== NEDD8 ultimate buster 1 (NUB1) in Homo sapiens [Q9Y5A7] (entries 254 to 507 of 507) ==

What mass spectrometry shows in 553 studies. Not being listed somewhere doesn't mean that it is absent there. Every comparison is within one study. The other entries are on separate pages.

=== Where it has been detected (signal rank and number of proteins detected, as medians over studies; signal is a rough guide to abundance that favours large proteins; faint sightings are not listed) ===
  SaOS-2 cells; no. 3300 of 5400 (2 studies, 2400 to 4200)
  astrocytes (Homo sapiens with Human immunodeficiency virus 1 with Severe acute respiratory syndrome coronavirus 2); no. 3400 of 5600 (1 study)
  HepG2 cells; no. 4000 of 7800 (11 studies, middle half 2900 to 4600)
  UT-7 cells; no. 3500 of 5900 (1 study)
  T cells; no. 3300 of 5400 (1 study)
  A2780 cells; no. 3500 of 6100 (2 studies, 3100 to 4000)
  mammary epithelial and breast cancer cell lines; no. 3000 of 4300 (1 study)
  KG-1a cells; no. 3500 of 6000 (1 study)
  Calu-3 cells (Homo sapiens with Severe acute respiratory syndrome coronavirus 2); no. 3900 of 7400 (3 studies, 2900 to 4300)
  HPNE cells; no. 3200 of 4900 (1 study)
  skin organoid epidermis; no. 3800 of 7100 (1 study)
  head and neck squamous cell carcinoma tumor; no. 4400 of 9200 (1 study)
  OPM-2 cells; no. 4100 of 8100 (1 study)
  colon mucosa; no. 3200 of 4900 (1 study)
  OCI-AML2 cells; no. 3300 of 5200 (2 studies, 2500 to 4100)
  Caco-2 cells (Homo sapiens with Severe acute respiratory syndrome coronavirus 2); no. 3200 of 4900 (3 studies, 2700 to 3900)
  bone marrow mesenchymal stromal cells; no. 3500 of 5800 (1 study)
  liver sinusoidal endothelial cells; no. 3800 of 6800 (1 study)
  SK-MEL-28 cells; no. 4800 of 11000 (1 study)
  H460 cells; no. 3700 of 6500 (1 study)
  kidney tubulointerstitium; no. 3800 of 6800 (1 study)
  gastric cancer cell lines; no. 4000 of 7500 (1 study)
  LNCaP AI cells; no. 3800 of 6700 (1 study)
  liver; no. 3400 of 5600 (4 studies, 2500 to 3800)
  HFFF2 cells; no. 3800 of 6700 (1 study)
  left atrium; no. 3400 of 5300 (1 study)
  SIG-M5 cells; no. 3600 of 5800 (1 study)
  SK-N-BE(2) cells; no. 4100 of 7600 (1 study)
  LX-2 cells; no. 4000 of 7300 (2 studies, 2900 to 5100)
  Huh7 cells (Homo sapiens with SARS coronavirus); no. 3800 of 6500 (1 study)
  iPSC-derived endothelial cells; no. 3900 of 6700 (1 study)
  K029A cells; no. 3800 of 6600 (1 study)
  pancreatic neuroendocrine neoplasm; no. 3900 of 7000 (1 study)
  exocrine pancreas parenchyma; no. 3600 of 5900 (1 study)
  intestinal epithelial cell monolayers; no. 3500 of 5500 (1 study)
  breast; no. 3800 of 6600 (2 studies, 2600 to 5000)
  Merkel cell carcinoma xenograft tumor (Homo sapiens with Mus musculus); no. 4900 of 11000 (1 study)
  skin tumor; no. 3800 of 6500 (1 study)
  left ventricle; no. 3500 of 5600 (2 studies, 3400 to 3700)
  A549 cells (Homo sapiens with Influenza B virus); no. 3500 of 5300 (1 study)
  MM.1S cells; no. 4000 of 6900 (4 studies, 3600 to 4600)
  iPSC-derived astrocytes (Homo sapiens with JC polyomavirus); no. 4100 of 7600 (1 study)
  metastatic pancreatic ductal adenocarcinoma tumor; no. 4000 of 7000 (1 study)
  substantia nigra; no. 3500 of 5200 (1 study)
  embryoid bodies; no. 4100 of 7200 (1 study)
  SNU-423 cells; no. 3900 of 6600 (1 study)
  HEK293T cells (Homo sapiens with Severe acute respiratory syndrome coronavirus 2); no. 3500 of 5200 (1 study)
  glioma stem cells; no. 4400 of 8500 (2 studies, 4000 to 4900)
  Mono-Mac-6 cells; no. 3700 of 6000 (1 study)
  iPSC-derived retinal pigment epithelium; no. 4200 of 7600 (1 study)
  PL-21 cells; no. 3700 of 5700 (1 study)
  aortic endothelial cells; no. 3800 of 6100 (2 studies, 2300 to 5300)
  microglia; no. 4100 of 7200 (1 study)
  22Rv1 cells; no. 4000 of 6700 (3 studies, 3400 to 4500)
  Calu-3 cells; no. 4200 of 7400 (2 studies, 4100 to 4300)
  astrocytes (Homo sapiens with Severe acute respiratory syndrome coronavirus 2); no. 3700 of 5600 (1 study)
  induced neurons; no. 4300 of 7800 (2 studies, 3000 to 5600)
  differentiated neural progenitor cells; no. 3800 of 5900 (1 study)
  umbilical vein endothelial cells; no. 3800 of 5900 (3 studies, 2500 to 3800)
  MEG-01 cells; no. 4200 of 7300 (2 studies, 3800 to 4700)
  MOLM-13 cells; no. 3800 of 5800 (3 studies, 2200 to 4100)
  iPSC-derived macrophages; no. 4200 of 7200 (2 studies, 3600 to 4900)
  liver metastasis; no. 4200 of 7000 (1 study)
  EOL-1 cells; no. 3800 of 5900 (1 study)
  cultured cancer cells; no. 4600 of 8300 (1 study)
  induced pluripotent stem cells; no. 4400 of 7800 (8 studies, middle half 4300 to 4700)
  jejunal enteroids; no. 4100 of 6700 (1 study)
  hippocampus; no. 3700 of 5300 (1 study)
  OVCAR-8 cells; no. 4100 of 6600 (1 study)
  OCI-AML5 cells; no. 3900 of 5900 (1 study)
  BJ-5ta cells; no. 4100 of 6400 (1 study)
  medulloblastoma; no. 4400 of 7700 (2 studies, 4000 to 4900)
  U2OS cells; no. 4500 of 8000 (3 studies, 2000 to 5800)
  OV81.2 cells; no. 4300 of 7200 (1 study)
  synovial fibroblasts; no. 4000 of 6000 (1 study)
  colon cancer cells; no. 4000 of 6100 (1 study)
  hESC-derived organoids; no. 4400 of 7200 (1 study)
  HAP1 cells; no. 4400 of 7200 (8 studies, middle half 3900 to 5000)
  SK-MEL-2 cells; no. 4200 of 6600 (1 study)
  testis; no. 3900 of 5700 (1 study)
  EBC-1 cells; no. 4400 of 7100 (1 study)
  white matter; no. 4400 of 6900 (1 study)
  Kasumi-1 cells; no. 4100 of 5900 (1 study)
  enteroids; no. 4200 of 6300 (1 study)
  iPSC-derived cardiac cells; no. 4400 of 6800 (1 study)
  COR-L24 cells; no. 4900 of 8500 (1 study)
  pancreatic islets; no. 4400 of 6900 (1 study)
  cardiac organoids; no. 4300 of 6600 (1 study)
  MM6 cells; no. 4100 of 5900 (1 study)
  RCC4 cells; no. 4300 of 6300 (1 study)
  PANC-1 cells; no. 5000 of 8400 (3 studies, 2500 to 5300)
  Ewing sarcoma cells; no. 4600 of 7300 (1 study)
  cholangiocytes; no. 4700 of 7500 (1 study)
  Hep3B2.1-7 cells; no. 4400 of 6600 (1 study)
  HMC3 cells; no. 4900 of 8200 (1 study)
  SKOV3-IP1 cells; no. 4400 of 6300 (1 study)
  QBI-293 cells; no. 4600 of 7000 (1 study)
  MFM223 and MDA-MB-231 cells; no. 4600 of 6900 (1 study)
  choroid plexus organoids; no. 4400 of 6300 (1 study)
  cardiac endothelial cells; no. 5200 of 8400 (1 study)
  LP-1 cells; no. 5100 of 8100 (1 study)
  retinal pigment epithelium; no. 4800 of 7100 (1 study)
  HFFF2 cells (Homo sapiens with Human betaherpesvirus 5); no. 4700 of 6800 (1 study)
  brain endothelial cells; no. 5300 of 8500 (1 study)
  colon goblet cells; no. 4700 of 6800 (1 study)
  liver endothelial cells; no. 5300 of 8400 (1 study)
  THP-1 macrophages (Homo sapiens with Vaccinia virus); no. 4900 of 7200 (1 study)
  trophectoderm-like cells; no. 5400 of 8600 (1 study)
  valve interstitial cells; no. 5100 of 7600 (1 study)
  blood outgrowth endothelial cells; no. 5300 of 8300 (1 study)
  RC-K8 cells; no. 5200 of 7800 (1 study)
  TT cells; no. 5300 of 8100 (1 study)
  kidney endothelial cells; no. 5500 of 8500 (1 study)
  lung endothelial cells; no. 5600 of 8500 (1 study)
  SU.86.86 cells; no. 5500 of 7900 (1 study)
  NCI-H660 cells; no. 6000 of 9500 (1 study)
  KCNR cells; no. 5800 of 8700 (1 study)
  Mast97 cells; no. 5800 of 8700 (1 study)
  MAST109 cells; no. 5900 of 8700 (1 study)
  iPSC-derived cardiomyocytes; no. 6700 of 11000 (1 study)

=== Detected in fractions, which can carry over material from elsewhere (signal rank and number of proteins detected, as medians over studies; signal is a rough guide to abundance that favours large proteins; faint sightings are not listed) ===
  fibroblasts, cytosol (Homo sapiens with Murine respirovirus); no. 1300 of 5900 (1 study)
  fibroblasts, cytosol; no. 1500 of 6100 (1 study)

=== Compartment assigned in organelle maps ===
  cytosol (UniProt gives nucleus); NCI-H2009 cells, Flp-In 293 cells, SGBS preadipocytes, CFBE41o- cells, A549 cells
  cytosol, including cytoskeleton (UniProt gives nucleus); HCC827 cells

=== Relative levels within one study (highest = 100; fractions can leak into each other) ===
  HCC1569 cells 100, HCC1187 cells 70, HCC1954 cells 62, HCC70 cells 61, down to BT-549 cells 41
  MDA-MB-231 cells 100, MDA-MB-453 cells 57, HCC1937 cells 57, MDA-MB-468 cells 53, down to BT-549 cells 41
  foreskin fibroblasts 100, embryoid bodies 81, induced pluripotent stem cells 55
  RS4;11 cells 100, NB4 cells 86, SD-1 cells 82, THP-1 cells 68, down to HEL92.1.7 cells 17
  HEK293T cells 100, SK-N-AS cells 91, Jurkat cells 69, CAL-33 cells 44
  pelvis 100, vertebra 51, skull 27
  HEK293T cells 100, RPE1 cells 59, HCT116 cells 54, U2OS cells 12
  SNU-387 cells 100, HuH-1 cells 85, HuH-6 cells 75, Huh7 cells 70, down to HLE cells 21
  SK-MEL-2 cells 100, K562 cells 97, A431 cells 84, NCI-H1975 cells 48, down to MCF7 cells 32
  AsPC-1 cells 100, SW1990 cells 57, HPAC cells 57, PANC-1 cells 51, down to Panc 10.05 cells 46
  HEK293 cells 100, LNCaP cells 98, GAMG cells 86, K562 cells 81, down to U2OS cells 13
  SNU-387 cells 100, HuH-1 cells 86, Huh-6 cells 76, PH5CM-LTb1 cells 71, down to HLE cells 21
  fractions of neural stem cells: cytosol 100, whole 79, nucleus 39
  MOLM-16 cells 100, K562 cells 52, NOMO-1 cells 41

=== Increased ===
  IFN-beta deltaS13 10x vs mock [human A549 lung epithelial cells carrying an ISG15-promoter Renilla reporter (AIR cells)]: 2.9x (n=3)
  doxycycline-induced EWSR1-FLI1 knockdown vs untreated [human A673 Ewing sarcoma cells with doxycycline-inducible EWSR1-FLI1 shRNA]: 2.4x (n=3)
  nsp15 H235A EndoU mutant vs wild-type SARS-CoV-2 (72 h) [human stem cell-derived lung alveolar type II epithelial cells]: 4x (n=3)
  nsp15 K290A EndoU mutant vs wild-type SARS-CoV-2 (72 h) [human stem cell-derived lung alveolar type II epithelial cells]: 4.8x (n=3)
  interferon gamma vs untreated [cultured human aortic endothelial cells]: 3.8x (n=2)
  HIV-1 and SARS-CoV-2 co-infection vs mock [primary human brain astrocytes cultured from healthy cortical tissue]: 1.6x (n=3)
  interferon gamma vs untreated [human blood outgrowth endothelial cells grown in culture]: 3.1x (n=3)
  interferon gamma vs untreated [cultured human brain endothelial cells]: 3.8x (n=3)
  TNFa-mix vs untreated [human Caco-2 cells]: 2.3x (n=6)
  ancestral SARS-CoV-2 (3 days) vs UV-inactivated ancestral virus [human Calu-3 lung adenocarcinoma cells]: 1.7x (n=3)
  ancestral SARS-CoV-2 (3 days) vs not infected [human Calu-3 lung adenocarcinoma cells]: 1.7x (n=3)
  alpha variant SARS-CoV-2 (3 days) vs not infected [human Calu-3 lung adenocarcinoma cells]: 1.7x (n=3)
  alpha variant SARS-CoV-2 (7 days) vs not infected [human Calu-3 lung adenocarcinoma cells]: 1.4x (n=3)
  interferon gamma vs untreated [cultured human cardiac endothelial cells]: 3.3x (n=3)
  100 U interferon-beta vs vehicle at time point 7 [primary human CD4 T cells]: 2.6x (n=4)
  1000 U interferon-beta vs vehicle at time point 7 [primary human CD4 T cells]: 2.7x (n=4)
  interferon gamma (600 ng/ml, 48 h) vs DMSO vehicle control [colorectal cancer patient-derived organoid cells expanded in culture]: 3.2x (n=3)
  covalent PIN1 inhibitor CL71 vs DMSO [cultured human cells]: 1.3x (n=2)
  embryoid bodies vs iPSCs [embryoid bodies differentiated from human hi12 iPSCs vs human hi12 induced pluripotent stem cells]: 1.4x (n=3)
  doxycycline-induced EWSR1-FLI1 knockdown vs untreated [human EW-22 Ewing sarcoma cells with doxycycline-inducible EWSR1-FLI1 shRNA]: 2x (n=3)
  doxycycline-induced EWSR1-FLI1 knockdown vs untreated [human EW-7 Ewing sarcoma cells with doxycycline-inducible EWSR1-FLI1 shRNA]: 2x (n=3)
  5 µM FRB44 vs untreated [patient-derived GNS166 glioma stem cells cultured as adherent neural stem cell cultures]: 1.8x (n=4)
  5 µM FRB56 vs untreated [patient-derived GNS166 glioma stem cells cultured as adherent neural stem cell cultures]: 1.5x (n=4)
  IFNα2a vs untreated, in USP18 knockout [human HAP1 cells]: quantified only in KO + IFN (n=3)
  IFNγ vs untreated [human HAP1 wild-type cells]: 1.5x (n=3)
  IFNγ vs untreated, in TAP2 knockout cells [human HAP1 TAP2 knockout cells]: 1.7x (n=3)
  heat shock vs control [crude chromatin fraction of human HEK293 cells]: 3.5x (n=3)
  heat shock followed by recovery vs control [crude chromatin fraction of human HEK293 cells]: 2.7x (n=3)
  AAV5 triple transfection (72 h) vs mock transfection [human FreeStyle 293-F (HEK293) suspension cells]: 1.6x (n=3)
  L444P GCase overexpression vs empty vector [human Flp-In T-REx HEK293 cells inducibly expressing V5-FLAG-tagged GCase or empty vector]: 1.3x (n=2)
  chronic heat stress 39 °C for 1 day vs 37 °C, wild type [human HEK293T cells]: 1.5x (n=3)
  serum-free substitute vs fetal bovine serum at seeding, 2 weeks culture [3D spheroids of primary human hepatocytes]: quantified only in Serum-free week 2 (n=4)
  interferon gamma vs untreated [cultured human umbilical vein endothelial cells]: 2.8x (n=3)
  induced hepatocytes vs iPSCs, both control [induced hepatocytes differentiated from human iPSCs in culture vs human induced pluripotent stem cells]: 1.6x (n=5)
  IFNγ plus LPS (48 h) vs untreated [macrophages differentiated from human induced pluripotent stem cells]: 37x (n=3)
  IFNγ plus LPS vs IL-4 (48 h) [macrophages differentiated from human induced pluripotent stem cells]: 87x (n=3)
  apical-out suspension culture vs Matrigel culture, both in differentiation medium for 6 days [human jejunal enteroids derived from adult stem cells]: 3.2x (n=4)
  chronic BRAF-inhibitor resistant vs parental, both DMSO-treated [human K029A melanoma cells]: 2x (n=3)
  PMA vs untreated, in SNORD127-inactivated cells [human K562 cells with SNORD127 gene inactivated]: 1.8x (n=3)
  PMA vs untreated, in SNORD98-inactivated cells [human K562 cells with SNORD98 gene inactivated]: 2x (n=4)
  interferon gamma vs untreated [cultured human kidney endothelial cells]: 3.9x (n=3)
  lymphocyte-rich hepatocellular carcinoma vs adjacent normal tissue [formalin-fixed paraffin-embedded liver tissue from patients with hepatocellular carcinoma]: 1.9x (n=13)
  interferon gamma vs untreated [cultured human liver endothelial cells]: 3.4x (n=3)
  LNCaP prostate cancer cells vs benign RWPE-1 cells, both in MEM [human LNCaP prostate cancer cells vs human RWPE-1 benign prostate epithelial cells]: 2x (n=3)
  interferon gamma vs untreated [cultured human lung endothelial cells]: 3.7x (n=3)
  M1 macrophages vs monocytes [monocyte-derived myeloid cells from healthy human blood donors vs monocytes from healthy human blood donors]: 3.5x (n=3)
  M2 macrophages vs monocytes [monocyte-derived myeloid cells from healthy human blood donors vs monocytes from healthy human blood donors]: 2.5x (n=3)
  long-term estrogen-deprived (LTED) cells in their own estrogen-free medium vs parental cells in normal medium [human MCF7 breast cancer cells]: 1.7x (n=3)
  long-term estrogen deprivation vs parental regular medium [human MCF7 breast cancer cells]: 1.6x (n=3)
  MDA-MB-231 triple-negative breast cancer cells vs non-tumorigenic MCF-10A cells [human MDA-MB-231 breast cancer cells vs human MCF-10A breast epithelial cells]: 5.3x (n=9)
  dexamethasone plus spironolactone 10 µM vs solvent control [human MM1.S multiple myeloma cells]: 1.6x (n=4)
  M1 polarization (LPS + IFN-gamma) vs M2 polarization (IL-4 + IL-13) [in vitro polarized macrophages derived from blood monocytes of healthy donors]: 7.7x (n=3)
  ALKAL2 with lorlatinib vs ALKAL2 alone, 24 h [human NB1 neuroblastoma cells]: 1.3x (n=2)
  IFN-γ (24 h) vs no IFN-γ, both with negative control siRNA [human NCI-H1944 lung adenocarcinoma cells]: 1.7x (n=3)
  IFN-γ (48 h) vs no IFN-γ, both with negative control siRNA [human NCI-H1944 lung adenocarcinoma cells]: 1.8x (n=3)
  IFN-γ (24 h) vs no IFN-γ, both with PTP4A1 siRNA [human NCI-H1944 lung adenocarcinoma cells]: 1.7x (n=3)
  IFN-γ (48 h) vs no IFN-γ, both with PTP4A1 siRNA [human NCI-H1944 lung adenocarcinoma cells]: 1.8x (n=3)
  DOT1L inhibitor plus EZH2 inhibitor vs DMSO [human OCI-Ly8 diffuse large B cell lymphoma cells]: 1.6x (n=4)
  MEK inhibitor (72 h) vs DMSO [human high-grade serous ovarian cancer cells]: 1.6x (n=3)
  5 uM brequinar (24 h) vs DMSO [human PaTu-8988T pancreatic cancer cells]: 1.5x (n=3)
  PC3 prostate cancer cells vs benign RWPE-1 cells, both in MEM [human PC3 prostate cancer cells vs human RWPE-1 benign prostate epithelial cells]: 2.3x (n=3)
  day 3 vs day 0 of neuronal induction, 2D culture [human ReNcell neural stem cells differentiated into neurons]: 1.5x (n=2)
  day 8 vs day 0 of neuronal induction, 2D culture [human ReNcell neural stem cells differentiated into neurons]: 1.4x (n=2)
  500 nM decitabine vs untreated [human SKOV3-IP1 ovarian cancer cells]: 1.9x (n=3)
  IFNγ priming vs no priming, both infected with EPEC-0 for 2 h [human SNU-C5 colorectal cancer cells]: 1.7x (n=2)
  IFNγ priming vs no priming, both infected with EPEC-1 for 2 h [human SNU-C5 colorectal cancer cells]: 1.7x (n=2)
  MZ1-resistant vs parental [human SUM159 breast cancer cells]: 2.3x (n=4)
  SW620 vs SW480 cells [human SW620 colorectal adenocarcinoma cells vs human SW480 colorectal adenocarcinoma cells]: 1.6x (n=3)
  interferon alpha (10 ng/mL, 16 h) vs untreated [human THP-1 monocytic cells]: 1.7x (n=3)
  LPS (100 ng/ml, 8 h) vs unstimulated [PMA-differentiated human THP-1 cells expressing dCas9-KRAB (CRISPRi)]: 2.5x (n=6)
  40 nM bis-HTE-dd-cGAMP for 18 h vs untreated [human THP-1 monocytic cells]: 2.2x (n=4)
  heat-inactivated MVA (12 h) vs mock-infected (12 h) [PMA-differentiated human THP-1 macrophages]: 3.1x (n=2)
  LPS + IFNγ (48 h) vs PBS control [PMA-differentiated human THP-1 macrophages]: 7.5x (n=4)
  M1-like polarization (IFN-gamma + LPS) vs M0 macrophages [PMA-differentiated human THP-1 macrophages]: 2.3x (n=3)

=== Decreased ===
  cortical organoids (IDMA medium) vs undifferentiated iPSCs [10-week cortical organoids differentiated from human induced pluripotent stem cells vs human induced pluripotent stem cells (UCLiOO017-A-1 line)]: 4x (n=3)
  FBXO31 D334N vs wild-type FBXO31, both induced with Shield-1 for 12 h [FBXO31-knockout human HEK293T cells carrying Shield-1-inducible DD-FLAG-FBXO31]: 1.4x (n=3)
  elesclomol with CuCl2 vs vehicle (DMSO) [human HT-1080 fibrosarcoma cells]: 1.3x (n=3)
  day 60 vs day 5 of maturation, cTnC D65A mutant [human iPSC-derived cardiomyocytes]: 5.6x (n=3)
  day 7 of neuronal differentiation vs undifferentiated iPSCs [human KOLF2.1J iPSCs differentiated into neurons in culture]: 1.6x (n=5)
  day 10 of neuronal differentiation vs undifferentiated iPSCs [human KOLF2.1J iPSCs differentiated into neurons in culture]: 2.1x (n=5)
  day 14 of neuronal differentiation vs undifferentiated iPSCs [human KOLF2.1J iPSCs differentiated into neurons in culture]: 2.5x (n=5)
  day 21 of neuronal differentiation vs undifferentiated iPSCs [human KOLF2.1J iPSCs differentiated into neurons in culture]: 3.1x (n=5)
  day 28 of neuronal differentiation vs undifferentiated iPSCs [human KOLF2.1J iPSCs differentiated into neurons in culture]: 4.5x (n=5)
  HSV-1 (MOI 0.1, 5 days) vs mock infection [human iPSC-derived (KOLF2.1J) neurons differentiated for 21 days]: 1.6x (n=3)
  day 13 of differentiation vs day 0 iPSCs [human Ff-I01 iPSCs differentiated into hepatocyte-like cells in 2D culture]: 1.7x (n=3)
  day 17 of differentiation vs day 0 iPSCs [human Ff-I01 iPSCs differentiated into hepatocyte-like cells in 2D culture]: 2x (n=2)
  heat shock (2 h recovery) vs mock shock [NP-40-soluble proteins of human K562 cells]: 1.3x (n=3)
  M2a vs M1 polarization, both in 2D culture [human macrophages cultured on type I collagen]: 3.9x (n=2)
  doxycycline-induced expanded PABPN1 (Ala16) vs vehicle [cytosolic fraction of human MB135 myoblasts with inducible PABPN1 Ala16]: 2.6x (n=3)
  E14 (1 µM, 18 h) vs DMSO [human MM.1S multiple myeloma cells]: 1.6x (n=4)
  M2a (M-CSF, then IL-4 and IL-13) vs M1 (GM-CSF, then LPS and IFN-γ) [primary human monocyte-derived macrophages differentiated in vitro from blood CD14+ monocytes]: 28x (n=4)
  CAF-induced MDSC vs immature dendritic cells [monocyte-derived myeloid cells from healthy human blood donors]: 4.3x (n=3)
  day 10 vs day 1 of differentiation, without IGF1 [primary human myotubes differentiated in culture from skeletal muscle myoblasts in serum-free medium]: 2x (n=4)
  day 10 vs day 1 of differentiation, with IGF1 [primary human myotubes differentiated in culture from skeletal muscle myoblasts in serum-free medium]: 1.8x (n=4)
  KSFM vs MEM culture medium in RWPE-1 cells [human RWPE-1 benign prostate epithelial cells]: 1.9x (n=3)
  FT671 vs DMSO, undifferentiated [human SH-SY5Y neuroblastoma cells]: 1.8x (n=3)
  Semliki Forest virus infection vs mock [human THP-1 cells]: 2.3x (n=4)
  MVA infection (12 h) vs mock-infected (12 h) [PMA-differentiated human THP-1 macrophages]: 1.3x (n=2)
  2-bromopalmitate vs DMSO vehicle [PMA-differentiated human THP-1 macrophages stimulated with LPS and IFNγ for 3 h]: 1.6x (n=3)

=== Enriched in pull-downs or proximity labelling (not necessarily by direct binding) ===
  NUDT5-3xFlag pull-down vs untagged control pull-down [anti-FLAG pull-downs from human HEK293T cells]: 2.8x (n=3, technical repeats)
  NUDT5 Y74F-3xFlag pull-down vs untagged control pull-down [anti-FLAG pull-downs from human HEK293T cells]: 3.1x (n=3, technical repeats)
  EV RNA-tagged pull-down vs control, 5 h co-incubation [RNA-binding protein pull-downs from human Jurkat T cells co-incubated with EVs from RBE cells]: 4.8x (n=3)
  OTULIN activity-based probe pull-down vs no-probe control [streptavidin pull-downs from ATP-depleted lysates of human Jurkat T cells]: quantified only in OTULIN probe (n=4)
  NEDD8 bait vs empty beads [affinity enrichments from human SH-SY5Y cell extracts]: quantified only in NEDD8 (n=3)

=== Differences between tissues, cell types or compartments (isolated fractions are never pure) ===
  heparin cation exchange peak vs protein extract [guanidine-HCl extracts of thoracic aortic aneurysm tissue from patients]: quantified only in CEX heparin peak (n=4)
  nucleus vs cytosol, resting cells [Homo sapiens CD4+ T cells]: 4.4x lower (n=3)
  membrane/organelle fraction vs cytosol, resting cells [Homo sapiens CD4+ T cells]: 2.6x lower (n=3)
  fibroblasts vs iPSCs [Homo sapiens]: 1.8x higher (n=3)
  microsomes vs cell lysate [human HEK293T cells expressing cleavable epitope-tagged REEP5]: 1.5x lower (n=3)
  hepatic stellate cells vs hepatocytes [Homo sapiens]: 5.9x higher (n=3)
  hiPS cells vs HEK293 cells, both carrying inducible KRAB-dCas9 [Homo sapiens]: 2.7x lower (n=3)
  nucleus vs whole cell input [human neural stem cells]: 1.9x lower (n=4)
  nucleus vs cytosol [human neural stem cells]: 2.6x lower (n=4)
  islets vs exocrine tissue, non-pregnant [Homo sapiens]: 1.6x lower (n=6)
  skull vs pelvis [Homo sapiens]: 3.7x lower (n=15)
  skull vs vertebra [Homo sapiens]: 1.7x lower (n=15)